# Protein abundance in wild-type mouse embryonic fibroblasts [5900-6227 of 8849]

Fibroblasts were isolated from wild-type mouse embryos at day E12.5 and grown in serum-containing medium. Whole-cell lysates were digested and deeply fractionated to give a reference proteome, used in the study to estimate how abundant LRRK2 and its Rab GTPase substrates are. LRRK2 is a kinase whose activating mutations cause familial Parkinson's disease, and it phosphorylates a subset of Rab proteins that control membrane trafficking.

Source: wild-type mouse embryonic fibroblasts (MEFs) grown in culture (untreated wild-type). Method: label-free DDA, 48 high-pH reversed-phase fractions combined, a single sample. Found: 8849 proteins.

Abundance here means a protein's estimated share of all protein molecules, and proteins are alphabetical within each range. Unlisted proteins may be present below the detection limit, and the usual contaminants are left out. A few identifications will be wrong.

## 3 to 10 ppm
gene	accession	protein
Aar2	Q9D2V5	Protein AAR2 homolog
Abhd17b	Q7M759	Alpha/beta hydrolase domain-containing protein 17B
Abraxas1	Q8BPZ8	BRCA1-A complex subunit Abraxas 1
Acad10	Q8K370	Acyl-CoA dehydrogenase family member 10
Acvr1b	Q61271	Activin receptor type-1B
Adam19	O35674	Disintegrin and metalloproteinase domain-containing protein 19
Adamts1	P97857	A disintegrin and metalloproteinase with thrombospondin motifs 1
Adgrg2	Q8CJ12	Adhesion G-protein coupled receptor G2
Adipoq	Q60994	Adiponectin
Aebp2	Q9Z248	Zinc finger protein AEBP2
Aen	Q9CZI9	Apoptosis-enhancing nuclease
Aftph	Q80WT5	Aftiphilin
Ago1	Q8CJG1	Protein argonaute-1
Akr1d1	Q8VCX1	Aldo-keto reductase family 1 member D1
Aldh3b1	Q80VQ0	Aldehyde dehydrogenase family 3 member B1
Aldh8a1	Q8BH00	2-aminomuconic semialdehyde dehydrogenase
Alg14	Q9D081	UDP-N-acetylglucosamine transferase subunit ALG14
Alkbh7	Q9D6Z0	Alpha-ketoglutarate-dependent dioxygenase alkB homolog 7, mitochondrial
Ankrd44	B2RXR6	Serine/threonine-protein phosphatase 6 regulatory ankyrin repeat subunit B
Ankrd49	Q8VE42	Ankyrin repeat domain-containing protein 49
Ankrd54	Q91WK7	Ankyrin repeat domain-containing protein 54
Anks1a	P59672	Ankyrin repeat and SAM domain-containing protein 1A
Ap4b1	Q9WV76	AP-4 complex subunit beta-1
Ap4s1	Q9WVL1	AP-4 complex subunit sigma-1
Apbb2	Q9DBR4	Amyloid beta precursor protein binding family B member 2
Appbp2	Q9DAX9	Amyloid protein-binding protein 2
Arhgap23	Q69ZH9	Rho GTPase-activating protein 23
Arhgef28	P97433	Rho guanine nucleotide exchange factor 28
Atf6	F6VAN0	Cyclic AMP-dependent transcription factor ATF-6 alpha
Atp6v0d2	Q80SY3	V-type proton ATPase subunit d 2
Atxn1	P54254	Ataxin-1
B9d2	Q3UK10	B9 domain-containing protein 2
Bag4	Q8CI61	BAG family molecular chaperone regulator 4
Bmi1	P25916	Polycomb complex protein BMI-1
Bmp2k	Q91Z96	BMP-2-inducible protein kinase
Bmper	Q8CJ69	BMP-binding endothelial regulator protein
Borcs6	Q9D6W8	BLOC-1-related complex subunit 6
C2cd5	Q7TPS5	C2 domain-containing protein 5
C9orf72	Q6DFW0	Guanine nucleotide exchange factor C9orf72 homolog
Calcoco1	Q8CGU1	Calcium-binding and coiled-coil domain-containing protein 1
Camsap2	Q8C1B1	Calmodulin-regulated spectrin-associated protein 2
Casc3	Q8K3W3	Protein CASC3
Casp2	P29594	Caspase-2
Cav3	P51637	Caveolin-3
Cblb	Q3TTA7	E3 ubiquitin-protein ligase CBL-B
Cc2d2a	Q8CFW7	Coiled-coil and C2 domain-containing protein 2A
Ccdc186	Q8C9S4	Coiled-coil domain-containing protein 186
Ccnl1	Q52KE7	Cyclin-L1
Cdc20	Q9JJ66	Cell division cycle protein 20 homolog
Cdc42ep4	Q9JM96	Cdc42 effector protein 4
Cdk8	Q8R3L8	Cyclin-dependent kinase 8
Cfap410	Q8C6G1	Cilia- and flagella-associated protein 410
Chaf1a	Q9QWF0	Chromatin assembly factor 1 subunit A
Chdh	Q8BJ64	Choline dehydrogenase, mitochondrial
Chsy3	Q5DTK1	Chondroitin sulfate synthase 3
Chtf8	P0CG15	Chromosome transmission fidelity protein 8 homolog
Clec6a	Q9JKF4	C-type lectin domain family 6 member A
Cmc4	Q61908	Cx9C motif-containing protein 4
Cmpk2	Q3U5Q7	UMP-CMP kinase 2, mitochondrial
Cnnm4	Q69ZF7	Metal transporter CNNM4
Coa5	Q99M07	Cytochrome c oxidase assembly factor 5
Colec10	Q8CF98	Collectin-10
Coq10b	Q3THF9	Coenzyme Q-binding protein COQ10 homolog B, mitochondrial
Crtc2	Q3U182	CREB-regulated transcription coactivator 2
Ctdsp1	P58466	Carboxy-terminal domain RNA polymerase II polypeptide A small phosphatase 1
Cyld	Q80TQ2	Ubiquitin carboxyl-terminal hydrolase CYLD
Cyp39a1	Q9JKJ9	24-hydroxycholesterol 7-alpha-hydroxylase
Cyp4v2	Q9DBW0	Cytochrome P450 4V2
Daxx	O35613	Death domain-associated protein 6
Ddb2	Q99J79	DNA damage-binding protein 2
Ddr1	Q03146	Epithelial discoidin domain-containing receptor 1
Ddx55	Q6ZPL9	ATP-dependent RNA helicase DDX55
Dennd6a	Q8BH65	Protein DENND6A
Dgke	Q9R1C6	Diacylglycerol kinase epsilon
Dgkz	Q80UP3	Diacylglycerol kinase zeta
Dhx32	Q8BZS9	Putative pre-mRNA-splicing factor ATP-dependent RNA helicase DHX32
Dipk1b	Q99ML4	Divergent protein kinase domain 1B
Dlg4	Q62108	Disks large homolog 4
Dnttip1	Q99LB0	Deoxynucleotidyltransferase terminal-interacting protein 1
Dock4	P59764	Dedicator of cytokinesis protein 4
Dpcd	Q8BPA8	Protein DPCD
Dpp8	Q80YA7	Dipeptidyl peptidase 8
Dtx2	Q8R3P2	Probable E3 ubiquitin-protein ligase DTX2
Dync2h1	Q45VK7	Cytoplasmic dynein 2 heavy chain 1
Dzip1	Q8BMD2	Cilium assembly protein DZIP1
Ect2	Q07139	Protein ECT2
Eef1akmt1	Q9CY45	EEF1A lysine methyltransferase 1
Efna5	O08543	Ephrin-A5
Ehbp1	Q69ZW3	EH domain-binding protein 1
Eln	P54320	Elastin
Entpd4	Q9DBT4	Ectonucleoside triphosphate diphosphohydrolase 4
Epg5	Q80TA9	Ectopic P granules protein 5 homolog
Ephb3	P54754	Ephrin type-B receptor 3
Ephb4	P54761	Ephrin type-B receptor 4
Ercc1	P07903	DNA excision repair protein ERCC-1
Ercc4	Q9QZD4	DNA repair endonuclease XPF
Ero1b	Q8R2E9	ERO1-like protein beta
Ess2	O70279	Splicing factor ESS-2 homolog
Etnk1	Q9D4V0	Ethanolamine kinase 1
Fam32a	Q9CR80	Protein FAM32A
Fanci	Q8K368	Fanconi anemia group I protein homolog
Fastkd5	Q7TMV3	FAST kinase domain-containing protein 5, mitochondrial
Fbxl15	Q91W61	F-box/LRR-repeat protein 15
Fbxo21	Q8VDH1	F-box only protein 21
Filip1	Q9CS72	Filamin-A-interacting protein 1
Foxk2	Q3UCQ1	Forkhead box protein K2
Foxred1	Q3TQB2	FAD-dependent oxidoreductase domain-containing protein 1
Fv1	P70213	Friend virus susceptibility protein 1
Galnt18	Q8K1B9	Polypeptide N-acetylgalactosaminyltransferase 18
Gins1	Q9CZ15	DNA replication complex GINS protein PSF1
Gpatch11	Q3UFS4	G patch domain-containing protein 11
Gpatch8	A2A6A1	G patch domain-containing protein 8
Gpsm2	Q8VDU0	G-protein-signaling modulator 2
Haao	Q78JT3	3-hydroxyanthranilate 3,4-dioxygenase
Has2	P70312	Hyaluronan synthase 2
Haus3	Q8QZX2	HAUS augmin-like complex subunit 3
Haus8	Q99L00	HAUS augmin-like complex subunit 8
Hcfc2	Q9D968	Host cell factor 2
Herc2	Q4U2R1	E3 ubiquitin-protein ligase HERC2
Hira	Q61666	Protein HIRA
Hus1	Q8BQY8	Checkpoint protein HUS1
Hvcn1	Q3U2S8	Voltage-gated hydrogen channel 1
Hykk	Q5U5V2	Hydroxylysine kinase
Ids	Q08890	Iduronate 2-sulfatase
Idua	P48441	Alpha-L-iduronidase
Incenp	Q9WU62	Inner centromere protein
Inpp5d	Q9ES52	Phosphatidylinositol 3,4,5-trisphosphate 5-phosphatase 1
Itpkc	Q7TS72	Inositol-trisphosphate 3-kinase C
Jmy	Q9QXM1	Junction-mediating and -regulatory protein
Kansl2	Q8BQR4	KAT8 regulatory NSL complex subunit 2
Kdm4b	Q91VY5	Lysine-specific demethylase 4B
Kntc1	Q8C3Y4	Kinetochore-associated protein 1
Krit1	Q6S5J6	Krev interaction trapped protein 1
Lhfpl2	Q8BGA2	LHFPL tetraspan subfamily member 2 protein
Lhfpl6	Q8BM86	LHFPL tetraspan subfamily member 6 protein
Limk2	O54785	LIM domain kinase 2
Lipt1	Q8VCM4	Lipoyl amidotransferase LIPT1, mitochondrial
Loxl2	P58022	Lysyl oxidase homolog 2
Lrp10	Q7TQH7	Low-density lipoprotein receptor-related protein 10
Lrrc20	Q8CI70	Leucine-rich repeat-containing protein 20
LRWD1	Q8BUI3	Leucine-rich repeat and WD repeat-containing protein 1
Lysmd1	Q9D0E3	LysM and putative peptidoglycan-binding domain-containing protein 1
Lztr1	Q9CQ33	Leucine-zipper-like transcriptional regulator 1
Mad2l1bp	Q9DCX1	MAD2L1-binding protein
Maf1	Q9D0U6	Repressor of RNA polymerase III transcription MAF1 homolog
Magi1	Q6RHR9	Membrane-associated guanylate kinase, WW and PDZ domain-containing protein 1
Mapkapk3	Q3UMW7	MAP kinase-activated protein kinase 3
Med30	Q9CQI9	Mediator of RNA polymerase II transcription subunit 30
Megf10	Q6DIB5	Multiple epidermal growth factor-like domains protein 10
Meis1/Meis2	Q60954	Homeobox protein Meis1
Men1	O88559	Menin
Mettl14	Q3UIK4	N(6)-adenosine-methyltransferase non-catalytic subunit METTL14
Mfap3	Q922T2	Microfibril-associated glycoprotein 3
Mgat4b	Q812F8	Alpha-1,3-mannosyl-glycoprotein 4-beta-N-acetylglucosaminyltransferase B
Micall1	Q8BGT6	MICAL-like protein 1
Mid1ip1	Q9CQ20	Mid1-interacting protein 1
Mif4gd	Q3UBZ5	MIF4G domain-containing protein
Miga2	Q8BK03	Mitoguardin 2
Mllt3	A2AM29	Protein AF-9
Mmgt2	Q8R3L0	Membrane magnesium transporter 2
Mmp13	P33435	Collagenase 3
Mndal	D0QMC3	Myeloid cell nuclear differentiation antigen-like protein
Mpp2	Q9WV34	MAGUK p55 subfamily member 2
Mpzl1	Q3TEW6	Myelin protein zero-like protein 1
Mrpl35	Q9CQL6	Large ribosomal subunit protein bL35m
Mrpl36	Q99N90	Large ribosomal subunit protein bL36m
Mtfmt	Q9D799	Methionyl-tRNA formyltransferase, mitochondrial
Mtm1	Q9Z2C5	Myotubularin
Mtr	A6H5Y3	Methionine synthase
Nagpa	Q8BJ48	N-acetylglucosamine-1-phosphodiester alpha-N-acetylglucosaminidase
Ncaph2	Q8BSP2	Condensin-2 complex subunit H2
Nckipsd	Q9ESJ4	NCK-interacting protein with SH3 domain
Nell2	Q61220	Protein kinase C-binding protein NELL2
Net1	Q9Z206	Neuroepithelial cell-transforming gene 1 protein
Nfat5	Q9WV30	Nuclear factor of activated T-cells 5
Nfia	Q02780	Nuclear factor 1 A-type
Nfkbia	Q9Z1E3	NF-kappa-B inhibitor alpha
Noa1	Q9JJG9	Nitric oxide-associated protein 1
Nr2f6	P43136	Nuclear receptor subfamily 2 group F member 6
Nrde2	Q80XC6	Nuclear exosome regulator NRDE2
Nsd2	Q8BVE8	Histone-lysine N-methyltransferase NSD2
Nsmce1	Q9D720	Non-structural maintenance of chromosomes element 1 homolog
Nsmce2	Q91VT1	E3 SUMO-protein ligase NSE2
Nudt13	Q8JZU0	NAD(P)H pyrophosphatase NUDT13, mitochondrial
Orc5	Q9WUV0	Origin recognition complex subunit 5
Ostm1	Q8BGT0	Osteopetrosis-associated transmembrane protein 1
Oxnad1	Q8VE38	Oxidoreductase NAD-binding domain-containing protein 1
Paat	Q9D2Q3	ATPase PAAT
Pag1	Q3U1F9	Phosphoprotein associated with glycosphingolipid-enriched microdomains 1
Pars2	Q8CFI5	Probable proline--tRNA ligase, mitochondrial
Pcbp3	P57722	Poly(rC)-binding protein 3
Pcmtd1	P59913	Protein-L-isoaspartate O-methyltransferase domain-containing protein 1
Pde4dip	Q80YT7	Myomegalin
Pde5a	Q8CG03	cGMP-specific 3',5'-cyclic phosphodiesterase
Pdgfra	P26618	Platelet-derived growth factor receptor alpha
Pex2	P55098	Peroxisome biogenesis factor 2
Phf20l1	Q8CCJ9	PHD finger protein 20-like protein 1
Phf21a	Q6ZPK0	PHD finger protein 21A
Phkb	Q7TSH2	Phosphorylase b kinase regulatory subunit beta
Phykpl	Q8R1K4	5-phosphohydroxy-L-lysine phospho-lyase
Pigh	Q5M9N4	Phosphatidylinositol N-acetylglucosaminyltransferase subunit H
Pik3r1	P26450	Phosphatidylinositol 3-kinase regulatory subunit alpha
Pikfyve	Q9Z1T6	1-phosphatidylinositol 3-phosphate 5-kinase
Pinx1	Q9CZX5	PIN2/TERF1-interacting telomerase inhibitor 1
Plekhg2	Q6KAU7	Pleckstrin homology domain-containing family G member 2
Plekhm2	Q80TQ5	Pleckstrin homology domain-containing family M member 2
Pola2	P33611	DNA polymerase alpha subunit B
Polr1f	Q78WZ7	DNA-directed RNA polymerase I subunit RPA43
Polr1g	Q76KJ5	DNA-directed RNA polymerase I subunit RPA34
Polr3g	Q6NXY9	DNA-directed RNA polymerase III subunit RPC7
Pomt2	Q8BGQ4	Protein O-mannosyl-transferase 2
Pop5	Q9DB28	Ribonuclease P/MRP protein subunit POP5
Pou3f2	P31360	POU domain, class 3, transcription factor 2
Ppp4r3b	Q922R5	Serine/threonine-protein phosphatase 4 regulatory subunit 3B
Ppp6r2	Q8R3Q2	Serine/threonine-protein phosphatase 6 regulatory subunit 2
Prelid1	Q8R107	PRELI domain-containing protein 1, mitochondrial
Prune2	Q52KR3	Protein prune homolog 2
Psd3	Q2PFD7	PH and SEC7 domain-containing protein 3
Psmb9	P28076	Proteasome subunit beta type-9
Psrc1	Q9D0P7	Proline/serine-rich coiled-coil protein 1
Pstpip1	P97814	Proline-serine-threonine phosphatase-interacting protein 1
Ptgis	O35074	Prostacyclin synthase
Ptov1	Q91VU8	Prostate tumor-overexpressed gene 1 protein homolog
Q8BN57	Q8BN57	Protein C3orf33 homolog
Q8VE95	Q8VE95	UPF0598 protein C8orf82 homolog
Rab29	Q91YQ1	Ras-related protein Rab-7L1
Rabl2	E9Q9D5	Rab-like protein 2A
Rbck1	Q9WUB0	RanBP-type and C3HC4-type zinc finger-containing protein 1
Rbm15b	Q6PHZ5	Putative RNA-binding protein 15B
Rbpms	Q9WVB0	RNA-binding protein with multiple splicing
Reep6	Q9JM62	Receptor expression-enhancing protein 6
Retsat	Q64FW2	All-trans-retinol 13,14-reductase
Rft1	Q8C3B8	Man(5)GlcNAc(2)-PP-dolichol translocation protein RFT1
Riox1	Q9JJF3	Ribosomal oxygenase 1
Rnase4	Q9JJH1	Ribonuclease 4
Rpp40	Q8R1F9	Ribonuclease P protein subunit p40
Rps6ka5	Q8C050	Ribosomal protein S6 kinase alpha-5
Rpusd4	Q9CWX4	Pseudouridylate synthase RPUSD4, mitochondrial
Rrn3	B2RS91	RNA polymerase I-specific transcription initiation factor RRN3
Runx1	Q03347	Runt-related transcription factor 1
S100b	P50114	Protein S100-B
Saal1	Q9D2C2	Protein SAAL1
Samd1	D3YXK1	Sterile alpha motif domain-containing protein 1
Sap30l	Q5SQF8	Histone deacetylase complex subunit SAP30L
Sema3c	Q62181	Semaphorin-3C
Sema3d	Q8BH34	Semaphorin-3D
Senp2	Q91ZX6	Sentrin-specific protease 2
Sft2d3	Q9CSV6	Vesicle transport protein SFT2C
Sgms1	Q8VCQ6	Phosphatidylcholine:ceramide cholinephosphotransferase 1
Sh2b1	Q91ZM2	SH2B adapter protein 1
Shcbp1	Q9Z179	SHC SH2 domain-binding protein 1
Sinhcaf	Q8C8M1	SIN3-HDAC complex-associated factor
Sirt1	Q923E4	NAD-dependent protein deacetylase sirtuin-1
Sirt4	Q8R216	NAD-dependent protein lipoamidase sirtuin-4, mitochondrial
Slc16a3	P57787	Monocarboxylate transporter 4
Slit3	Q9WVB4	Slit homolog 3 protein
Smc5	Q8CG46	Structural maintenance of chromosomes protein 5
Smg7	Q5RJH6	Nonsense-mediated mRNA decay factor SMG7
Snip1	Q8BIZ6	Smad nuclear-interacting protein 1
Snrnp27	Q8K194	U4/U6.U5 small nuclear ribonucleoprotein 27 kDa protein
Snx13	Q6PHS6	Sorting nexin-13
Snx16	Q8C080	Sorting nexin-16
Sowahc	Q8C0J6	Ankyrin repeat domain-containing protein SOWAHC
Spout1	Q3UHX9	28S rRNA (uridine-N(3))-methyltransferase
Srd5a3	Q9WUP4	Polyprenal reductase
Srrm1	Q52KI8	Serine/arginine repetitive matrix protein 1
Ssh3	Q8K330	Protein phosphatase Slingshot homolog 3
Stat5b	P42232	Signal transducer and activator of transcription 5B
Stbd1	Q8C7E7	Starch-binding domain-containing protein 1
Stc1	O55183	Stanniocalcin-1
Steap1	Q9CWR7	STEAP1 protein
Steap2	Q8BWB6	Metalloreductase STEAP2
Taf2	Q8C176	Transcription initiation factor TFIID subunit 2
Taf5	Q8C092	Transcription initiation factor TFIID subunit 5
Taf6l	Q8R2K4	TAF6-like RNA polymerase II p300/CBP-associated factor-associated factor 65 kDa subunit 6L
Tango2	P54797	Transport and Golgi organization 2 homolog
Tcp11l1	Q8BTG3	T-complex protein 11-like protein 1
Tex30	Q3TUU5	Testis-expressed protein 30
Tgfbr2	Q62312	TGF-beta receptor type-2
Tgfbr3	O88393	Transforming growth factor beta receptor type 3
Tgfbrap1	Q3UR70	Transforming growth factor-beta receptor-associated protein 1
Tie1	Q06806	Tyrosine-protein kinase receptor Tie-1
Tmcc1	Q69ZZ6	Transmembrane and coiled-coil domains protein 1
Tmem128	Q9CZB9	Transmembrane protein 128
Tmem176a	Q9DCS1	Transmembrane protein 176A
Tmem200a	Q8C817	Transmembrane protein 200A
Tmem219	Q9D123	Insulin-like growth factor-binding protein 3 receptor
Tmod2	Q9JKK7	Tropomodulin-2
Tnk2	O54967	Activated CDC42 kinase 1
Tpcn2	Q8BWC0	Two pore channel protein 2
Traf6	P70196	TNF receptor-associated factor 6
Trafd1	Q3UDK1	TRAF-type zinc finger domain-containing protein 1
Trim13	Q9CYB0	E3 ubiquitin-protein ligase TRIM13
Trim2	Q9ESN6	Tripartite motif-containing protein 2
Trnau1ap	Q80VC6	tRNA selenocysteine 1-associated protein 1
Trub1	Q8C0D0	Pseudouridylate synthase TRUB1
Ttc19	Q8CC21	Tetratricopeptide repeat protein 19, mitochondrial
Ttc4	Q8R3H9	Tetratricopeptide repeat protein 4
Tut4	B2RX14	Terminal uridylyltransferase 4
Tyw5	A2RSX7	tRNA wybutosine-synthesizing protein 5
Ubac1	Q8VDI7	Ubiquitin-associated domain-containing protein 1
Ubl3	Q9Z2M6	Ubiquitin-like protein 3
Uhrf2	Q7TMI3	E3 ubiquitin-protein ligase UHRF2
Ulk3	Q3U3Q1	Serine/threonine-protein kinase ULK3
Unc5c	O08747	Netrin receptor UNC5C
Unk	Q8BL48	RING finger protein unkempt homolog
Urgcp	Q5NCI0	Up-regulator of cell proliferation
Usp13	Q5BKP2	Ubiquitin carboxyl-terminal hydrolase 13
Usp30	Q3UN04	Ubiquitin carboxyl-terminal hydrolase 30
Vcan	Q62059	Versican core protein
Vegfa	Q00731	Vascular endothelial growth factor A, long form
Vezt	Q3ZK22	Vezatin
Vps8	Q0P5W1	Vacuolar protein sorting-associated protein 8 homolog
Wdr35	Q8BND3	WD repeat-containing protein 35
Wrap53	Q8VC51	Telomerase Cajal body protein 1
Wwtr1	Q9EPK5	WW domain-containing transcription regulator protein 1
Xiap	Q60989	E3 ubiquitin-protein ligase XIAP
Xpr1	Q9Z0U0	Solute carrier family 53 member 1
Zbtb48	Q1H9T6	Zinc finger and BTB domain-containing protein 48
Zdhhc8	Q5Y5T5	Palmitoyltransferase ZDHHC8
Zfand2b	Q91X58	AN1-type zinc finger protein 2B
Zfp57	Q8C6P8	Zinc finger protein 57
Zfp809	G3X9G7	Zinc finger protein 809
Znf24	Q91VN1	Zinc finger protein 24
Znf346	Q9R0B7	Zinc finger protein 346
Znf787	Q8BIF9	Zinc finger protein 787
Znf800	Q0VEE6	Zinc finger protein 800
Znhit3	Q9CQK1	Zinc finger HIT domain-containing protein 3